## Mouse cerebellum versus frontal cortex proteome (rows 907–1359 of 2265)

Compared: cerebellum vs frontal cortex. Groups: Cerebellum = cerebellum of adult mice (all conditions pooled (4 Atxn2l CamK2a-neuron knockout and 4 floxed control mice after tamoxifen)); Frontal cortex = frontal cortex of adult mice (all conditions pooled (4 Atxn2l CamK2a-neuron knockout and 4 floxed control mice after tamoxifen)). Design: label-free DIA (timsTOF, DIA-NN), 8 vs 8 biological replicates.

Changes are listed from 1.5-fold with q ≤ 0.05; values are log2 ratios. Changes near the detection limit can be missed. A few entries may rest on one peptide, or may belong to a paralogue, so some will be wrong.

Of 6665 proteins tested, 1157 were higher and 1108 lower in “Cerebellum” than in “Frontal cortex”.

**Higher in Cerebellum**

| gene | name | log2 ratio |
| --- | --- | --- |
| ZNF48 |  | +1.0 |
| MINDY1 |  | +1.0 |
| XKR6 |  | +1.0 |
| GLTP |  | +1.0 |
| EMG1 |  | +1.0 |
| NOL10 |  | +1.0 |
| KAT5 |  | +1.0 |
| LGALS1 |  | +1.0 |
| ITIH4 |  | +1.0 |
| GANC |  | +1.0 |
| NT5C1A |  | +1.0 |
| PREX2 |  | +1.0 |
| JUP |  | +1.0 |
| CADM4 |  | +1.0 |
| PCYT1A |  | +1.0 |
| HDGFL3 |  | +1.0 |
| STAT5B |  | +1.0 |
| CLCN2 |  | +1.0 |
| GTF3C1 |  | +1.0 |
| TPRN |  | +1.0 |
| FRG1 |  | +1.0 |
| CCDC92 |  | +1.0 |
| C9orf78 |  | +1.0 |
| SLC1A3 |  | +1.0 |
| NXN |  | +1.0 |
| MSH6 |  | +1.0 |
| EPB41L5 |  | +1.0 |
| INPP5J |  | +1.0 |
| ACAD8 |  | +1.0 |
| ZNF384 |  | +1.0 |
| HDGF |  | +1.0 |
| PXK |  | +1.0 |
| LYAR |  | +1.0 |
| AMOTL2 |  | +1.0 |
| NFATC1 |  | +1.0 |
| BRD3 |  | +1.0 |
| KDM1A |  | +1.0 |
| TAF2 |  | +1.0 |
| FMO5 |  | +1.0 |
| FZD2 |  | +1.0 |
| SLU7 |  | +1.0 |
| SNW1 |  | +1.0 |
| CASQ2 |  | +1.0 |
| NID1 |  | +1.0 |
| PCMTD1 |  | +1.0 |
| MYG1 |  | +1.0 |
| SYNE1 |  | +1.0 |
| ANP32B |  | +1.0 |
| PKN2 |  | +1.0 |
| STAG2 |  | +1.0 |
| SNRPE |  | +1.0 |
| PRDM10 |  | +1.0 |
| tmem145 | Transmembrane protein 145 isoform X2 | +1.0 |
| XAB2 |  | +1.0 |
| WDR5 |  | +1.0 |
| NQO1 |  | +1.0 |
| WDR70 |  | +1.0 |
| SF3B3 |  | +1.0 |
| SMC5 |  | +1.0 |
| NIPBL |  | +1.0 |
| LSM2 |  | +1.0 |
| PDS5A |  | +1.0 |
| SRSF4 |  | +1.0 |
| RFC2 |  | +1.0 |
| CAVIN3 |  | +1.0 |
| MYH14 |  | +1.0 |
| ISOC1 |  | +1.0 |
| BRD8 |  | +1.0 |
| CNTN2 |  | +1.0 |
| SFPQ |  | +1.0 |
| DDX39B |  | +1.0 |
| GNL2 |  | +1.0 |
| KCNH5 |  | +1.0 |
| AHCTF1 |  | +1.0 |
| SUMO2 |  | +1.0 |
| KANK4 |  | +1.0 |
| ACADS |  | +1.0 |
| POLR2G |  | +1.0 |
| SETD2 |  | +1.0 |
| API5 |  | +1.0 |
| C3 |  | +1.0 |
| PHF2 |  | +1.0 |
| TRIP6 |  | +1.0 |
| SP3 |  | +1.0 |
| RBBP5 |  | +1.0 |
| ARF4 |  | +1.0 |
| AUH |  | +1.0 |
| FKBP11 |  | +1.0 |
| ILKAP |  | +1.0 |
| IRS1 |  | +1.0 |
| JPT2 |  | +1.0 |
| PALLD |  | +1.0 |
| RND2 |  | +1.0 |
| SETD1A |  | +1.0 |
| BUD31 |  | +1.0 |
| RSF1 |  | +1.0 |
| CLIC4 |  | +1.0 |
| CNPY4 |  | +0.9 |
| RBPJ |  | +0.9 |
| COBLL1 |  | +0.9 |
| TRMT61A |  | +0.9 |
| BANP |  | +0.9 |
| SEPHS1 |  | +0.9 |
| POLR2B |  | +0.9 |
| RYBP |  | +0.9 |
| INPP4B |  | +0.9 |
| LRRC1 |  | +0.9 |
| MSL3 |  | +0.9 |
| MLLT6 |  | +0.9 |
| CDC73 |  | +0.9 |
| POLR2A |  | +0.9 |
| PCBP3 |  | +0.9 |
| DHX16 |  | +0.9 |
| CDH20 |  | +0.9 |
| KCTD8 |  | +0.9 |
| DGKG |  | +0.9 |
| HNRNPA1 |  | +0.9 |
| CIRBP |  | +0.9 |
| MFHAS1 |  | +0.9 |
| UBTD2 |  | +0.9 |
| CLASRP |  | +0.9 |
| FKBP4 |  | +0.9 |
| FXN |  | +0.9 |
| PLEKHA7 |  | +0.9 |
| PAXIP1 |  | +0.9 |
| SYNE2 |  | +0.9 |
| AMZ2 |  | +0.9 |
| ADI1 |  | +0.9 |
| MSI1 |  | +0.9 |
| CNN3 |  | +0.9 |
| SF3B6 |  | +0.9 |
| ZC3H4 |  | +0.9 |
| NELFA |  | +0.9 |
| XDH |  | +0.9 |
| HTATSF1 |  | +0.9 |
| COL4A1 |  | +0.9 |
| ING3 |  | +0.9 |
| TST |  | +0.9 |
| THRAP3 |  | +0.9 |
| LZTS2 |  | +0.9 |
| RGS3 |  | +0.9 |
| POLR2I |  | +0.9 |
| NUP37 |  | +0.9 |
| DDX39A |  | +0.9 |
| RBM39 |  | +0.9 |
| ERMP1 |  | +0.9 |
| LUC7L2 |  | +0.9 |
| MVP |  | +0.9 |
| WDR18 |  | +0.9 |
| KDM5A |  | +0.9 |
| LARP7 |  | +0.9 |
| SRSF1 |  | +0.9 |
| PLXNB2 |  | +0.9 |
| PNP |  | +0.9 |
| ITPR3 |  | +0.9 |
| DOCK9 |  | +0.9 |
| LAMB1 |  | +0.9 |
| PDLIM4 |  | +0.9 |
| SSBP1 |  | +0.9 |
| TAF7 |  | +0.9 |
| VASP |  | +0.9 |
| KCND2 |  | +0.9 |
| OLFM3 |  | +0.9 |
| TFIP11 |  | +0.9 |
| ACOX1 |  | +0.9 |
| SFSWAP |  | +0.9 |
| DHX15 |  | +0.9 |
| RBM10 |  | +0.9 |
| PTPMT1 |  | +0.9 |
| COQ3 |  | +0.9 |
| ALKBH3 |  | +0.9 |
| SHANK1 |  | +0.9 |
| POLR2D |  | +0.9 |
| POLDIP3 |  | +0.9 |
| FBXO22 |  | +0.9 |
| COIL |  | +0.9 |
| ITIH3 |  | +0.9 |
| TLK2 |  | +0.9 |
| RASA3 |  | +0.9 |
| USP39 |  | +0.9 |
| CWF19L1 |  | +0.9 |
| ALDH9A1 |  | +0.9 |
| CRNKL1 |  | +0.9 |
| DAZAP1 |  | +0.9 |
| TGFBI |  | +0.9 |
| ZMYND11 |  | +0.9 |
| EPC2 |  | +0.9 |
| CPT2 |  | +0.9 |
| MEN1 |  | +0.9 |
| PREX1 |  | +0.9 |
| PTPRM |  | +0.9 |
| ANP32E |  | +0.9 |
| PPFIA1 |  | +0.9 |
| RMDN3 |  | +0.9 |
| UTP14A |  | +0.9 |
| FAM50A |  | +0.9 |
| G6PD |  | +0.9 |
| LUC7L3 |  | +0.9 |
| TINAGL1 |  | +0.9 |
| NCL |  | +0.9 |
| ATP2B3 |  | +0.9 |
| CNN1 |  | +0.9 |
| COG1 |  | +0.9 |
| PIAS4 |  | +0.9 |
| RHOC |  | +0.9 |
| ZHX3 |  | +0.9 |
| SIN3A |  | +0.9 |
| DUS3L |  | +0.9 |
| RNPC3 |  | +0.9 |
| DOC2B |  | +0.9 |
| MYEF2 |  | +0.9 |
| NOSIP |  | +0.9 |
| ZCCHC8 |  | +0.9 |
| TRMT6 |  | +0.9 |
| STIM1 |  | +0.9 |
| MTA2 |  | +0.9 |
| HSPB8 |  | +0.9 |
| CHAMP1 |  | +0.9 |
| PLIN3 |  | +0.9 |
| SNRPA1 |  | +0.9 |
| POLR2E |  | +0.9 |
| TJP2 |  | +0.9 |
| SGCD |  | +0.9 |
| EIF4A3 |  | +0.9 |
| PLCXD3 |  | +0.9 |
| AASS |  | +0.9 |
| BOLA3 |  | +0.9 |

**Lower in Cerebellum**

| gene name | protein name | organism | log2 ratio |
| --- | --- | --- | --- |
| ARL15 |  |  | -1.2 |
| JAKMIP1 |  |  | -1.2 |
| XKR4 |  |  | -1.2 |
| SNCA |  |  | -1.2 |
| OGA |  |  | -1.2 |
| RPS6KA6 |  |  | -1.2 |
| PHLDA1 |  |  | -1.2 |
| FBXO41 |  |  | -1.2 |
| BTBD8 |  |  | -1.2 |
| CLVS2 |  |  | -1.2 |
| ADCY9 |  |  | -1.2 |
| SORCS2 |  |  | -1.2 |
| PTPRG |  |  | -1.2 |
| GRIN2C |  |  | -1.2 |
| PCDHAC2 |  |  | -1.2 |
| ADD2 |  |  | -1.2 |
| ROBO1 |  |  | -1.2 |
| ADGRB3 |  |  | -1.2 |
| HPCA |  |  | -1.2 |
| PPP3CB |  |  | -1.2 |
| CYRIA |  |  | -1.2 |
| PACS1 |  |  | -1.2 |
| SYT1 |  |  | -1.2 |
| TMEFF2 |  |  | -1.2 |
| CAPN5 |  |  | -1.2 |
| CDK14 |  |  | -1.2 |
| BCR |  |  | -1.2 |
| TMSB4X |  |  | -1.2 |
| CALY |  |  | -1.2 |
| EXOC6 |  |  | -1.2 |
| CELSR2 |  |  | -1.2 |
| ABCG2 |  |  | -1.2 |
| NPTN |  |  | -1.2 |
| CACNG4 |  |  | -1.2 |
| ULK3 |  |  | -1.2 |
| RPL38 |  |  | -1.2 |
| L1CAM |  |  | -1.2 |
| CMIP |  |  | -1.2 |
| AP2B1 |  |  | -1.2 |
| TRIM9 |  |  | -1.2 |
| PPFIA3 |  |  | -1.1 |
| COCH |  |  | -1.1 |
| WDR17 |  |  | -1.1 |
| ATP12A |  |  | -1.1 |
| LACTB |  |  | -1.1 |
| PDE7B |  |  | -1.1 |
| FAT3 |  |  | -1.1 |
| MAGI1 |  |  | -1.1 |
| MAP2K1 |  |  | -1.1 |
| NIPSNAP3A |  |  | -1.1 |
| COPS7B |  |  | -1.1 |
| GUCY1B1 |  |  | -1.1 |
| RIPOR2 |  |  | -1.1 |
| SPATS2L |  |  | -1.1 |
| MARK4 |  |  | -1.1 |
| MEF2C |  |  | -1.1 |
| CHN1 |  |  | -1.1 |
| LAMTOR4 |  |  | -1.1 |
| DAPK1 |  |  | -1.1 |
| ANKRD28 |  |  | -1.1 |
| RRAS2 |  |  | -1.1 |
| DPP10 |  |  | -1.1 |
| MRPS6 |  |  | -1.1 |
| KCNN3 |  |  | -1.1 |
| IQSEC2 |  |  | -1.1 |
| HECW2 |  |  | -1.1 |
| EVL |  |  | -1.1 |
| PTP4A2 |  |  | -1.1 |
| SLC15A2 |  |  | -1.1 |
| NKAIN2 |  |  | -1.1 |
| FAM171A2 | Family with sequence similarity 171 member A2 | Macaca nemestrina | -1.1 |
| DGKD |  |  | -1.1 |
| ITSN2 |  |  | -1.1 |
| CAMK1D |  |  | -1.1 |
| REM2 |  |  | -1.1 |
| CAMK2G |  |  | -1.1 |
| GABRB3 |  |  | -1.1 |
| PLCD1 |  |  | -1.1 |
| MAP9 |  |  | -1.1 |
| ABCB5 |  |  | -1.1 |
| UBXN2B |  |  | -1.1 |
| R3HDM2 |  |  | -1.1 |
| PRKCD |  |  | -1.1 |
| NDEL1 |  |  | -1.1 |
| PGM2L1 |  |  | -1.1 |
| LRP4 |  |  | -1.1 |
| ARHGAP6 |  |  | -1.1 |
| HSBP1 |  |  | -1.1 |
| MRAS |  |  | -1.1 |
| ENSA |  |  | -1.1 |
| TTL |  |  | -1.1 |
| WFS1 |  |  | -1.1 |
| BRK1 |  |  | -1.1 |
| CYTH2 |  |  | -1.1 |
| CDK18 |  |  | -1.1 |
| EZR |  |  | -1.1 |
| VPS9D1 |  |  | -1.1 |
| CRTC1 |  |  | -1.1 |
| USP35 |  |  | -1.1 |
| RHOB |  |  | -1.1 |
| FLOT2 |  |  | -1.1 |
| ATP6V1C2 |  |  | -1.1 |
| TENM3 |  |  | -1.1 |
| LRRTM3 |  |  | -1.1 |
| WDR47 |  |  | -1.1 |
| SYT13 |  |  | -1.1 |
| KIFC2 |  |  | -1.1 |
| OSBPL10 |  |  | -1.1 |
| DBN1 |  |  | -1.1 |
| ARSB |  |  | -1.0 |
| CNKSR2 |  |  | -1.0 |
| NMT2 |  |  | -1.0 |
| CLIP4 |  |  | -1.0 |
| FLRT3 |  |  | -1.0 |
| CLMP |  |  | -1.0 |
| RAB15 |  |  | -1.0 |
| RAB27B |  |  | -1.0 |
| PLEK |  |  | -1.0 |
| NRBF2 |  |  | -1.0 |
| AP1S1 |  |  | -1.0 |
| PPP2R2C |  |  | -1.0 |
| FAM13C |  |  | -1.0 |
| TRIM46 |  |  | -1.0 |
| IMPDH1 |  |  | -1.0 |
| RRAGC |  |  | -1.0 |
| LARP4B |  |  | -1.0 |
| PCDH9 |  |  | -1.0 |
| BMPR2 |  |  | -1.0 |
| CNRIP1 |  |  | -1.0 |
| PIP5K1C |  |  | -1.0 |
| DACT3 |  |  | -1.0 |
| TBCC |  |  | -1.0 |
| TNIK |  |  | -1.0 |
| EIPR1 |  |  | -1.0 |
| USP31 |  |  | -1.0 |
| DOCK2 |  |  | -1.0 |
| ITGB2 |  |  | -1.0 |
| RALGPS1 |  |  | -1.0 |
| CPNE8 |  |  | -1.0 |
| MARK2 |  |  | -1.0 |
| EXOC1 |  |  | -1.0 |
| CELF2 |  |  | -1.0 |
| DAB1 |  |  | -1.0 |
| MAP6 |  |  | -1.0 |
| UCHL1 |  |  | -1.0 |
| CALCOCO1 |  |  | -1.0 |
| CELF6 |  |  | -1.0 |
| ARHGAP22 |  |  | -1.0 |
| TK2 |  |  | -1.0 |
| AIF1 |  |  | -1.0 |
| SMAP1 |  |  | -1.0 |
| SCG2 |  |  | -1.0 |
| Fam110b | Protein FAM110B | Sylvia atricapilla | -1.0 |
| BRINP3 |  |  | -1.0 |
| PTN |  |  | -1.0 |
| CBARP |  |  | -1.0 |
| PRKCA |  |  | -1.0 |
| DHCR24 |  |  | -1.0 |
| TMEM214 | Transmembrane protein 214 | Coturnix japonica | -1.0 |
| GUCY1A2 |  |  | -1.0 |
| ARHGAP32 |  |  | -1.0 |
| PFKL |  |  | -1.0 |
| ARHGAP39 |  |  | -1.0 |
| CSNK1E |  |  | -1.0 |
| PPP1CA |  |  | -1.0 |
| CDC42SE2 |  |  | -1.0 |
| DOCK3 |  |  | -1.0 |
| SMPDL3B |  |  | -1.0 |
| KCNQ2 |  |  | -1.0 |
| RIPOR1 |  |  | -1.0 |
| HRAS |  |  | -1.0 |
| FHIP1B |  |  | -1.0 |
| ABL2 |  |  | -1.0 |
| HSPH1 |  |  | -1.0 |
| CPE |  |  | -1.0 |
| ADHFE1 |  |  | -1.0 |
| OSCP1 |  |  | -1.0 |
| RHOBTB2 |  |  | -1.0 |
| KIF21B |  |  | -1.0 |
| RPS6KC1 |  |  | -1.0 |
| RTL6 |  |  | -1.0 |
| PPP3CA |  |  | -1.0 |
| ICA1 |  |  | -1.0 |
| RYR3 |  |  | -1.0 |
| BBS5 |  |  | -0.9 |
| OSBPL8 |  |  | -0.9 |
| GABRA2 |  |  | -0.9 |
| NLN |  |  | -0.9 |
| SET |  |  | -0.9 |
| SLC7A8 |  |  | -0.9 |
| XPR1 |  |  | -0.9 |
| LARP6 |  |  | -0.9 |
| EPG5 |  |  | -0.9 |
| GNB5 |  |  | -0.9 |
| CHD3 |  |  | -0.9 |
| PPP2R5C |  |  | -0.9 |
| HACE1 |  |  | -0.9 |
| CROCC |  |  | -0.9 |
| CA11 |  |  | -0.9 |
| CTNNA2 |  |  | -0.9 |
| GNG7 |  |  | -0.9 |
| PPP2R2B |  |  | -0.9 |
| GGA3 |  |  | -0.9 |
| HMGCS1 |  |  | -0.9 |
| CES1 |  |  | -0.9 |
| RELL2 |  |  | -0.9 |
| GUCY1A1 |  |  | -0.9 |
| PURG |  |  | -0.9 |
| AP2A1 |  |  | -0.9 |
| PCDH17 |  |  | -0.9 |
| NOCT |  |  | -0.9 |
| IGSF3 |  |  | -0.9 |
| PABPC5 |  |  | -0.9 |
| ABR |  |  | -0.9 |
| PPP2R5A |  |  | -0.9 |
| SCAMP5 |  |  | -0.9 |
| PTPRD |  |  | -0.9 |
| SGIP1 |  |  | -0.9 |
| UBE2O |  |  | -0.9 |
| FAM114A1 | Protein NOXP20 | Pipra filicauda | -0.9 |
| PIP4K2B |  |  | -0.9 |
| NCS1 |  |  | -0.9 |
| APBB1 |  |  | -0.9 |
| TSGA10 |  |  | -0.9 |
| CACNA1C |  |  | -0.9 |
| PPP1R13B |  |  | -0.9 |